SAUSA300_0508 (Excinuclease ABC subunit B) in Staphylococcus aureus [A0A0H2XEU5]

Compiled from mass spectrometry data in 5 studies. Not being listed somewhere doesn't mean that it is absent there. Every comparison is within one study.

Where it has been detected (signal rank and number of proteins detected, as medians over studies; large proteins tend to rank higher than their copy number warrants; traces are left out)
• cultured cells — rank 960 of 1700 (4 studies, 630 to 1300)

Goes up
• 6 µM L15 (5 h) vs DMSO [Staphylococcus aureus USA300 Lac (JE2) cells]: 10x (n=4)
• 16 h vs 3 h of growth [cells of Staphylococcus aureus USA300 LAC grown in TSB]: 1.8x (n=4)
• growth in milk vs growth on bovine serum [Staphylococcus aureus JE2 (MRSA) cultures grown on agar]: 1.9x (n=5)

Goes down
• growth on bovine serum vs growth on BHI [Staphylococcus aureus JE2 (MRSA) cultures grown on agar]: 2.1x (n=5)